## Oryza sativa CPR2, NADPH--cytochrome P450 reductase 2

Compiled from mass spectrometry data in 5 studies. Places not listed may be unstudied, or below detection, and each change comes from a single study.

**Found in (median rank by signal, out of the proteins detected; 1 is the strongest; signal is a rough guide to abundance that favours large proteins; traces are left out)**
  leaf (Oryza sativa with Magnaporthe oryzae)  #1400 of 2300 (1 study)
  leaf  #2700 of 6800 (4 studies, 750 to 4800)

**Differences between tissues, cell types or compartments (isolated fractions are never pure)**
  seed vs leaf — Oryza sativa — 3.9× lower (n=3)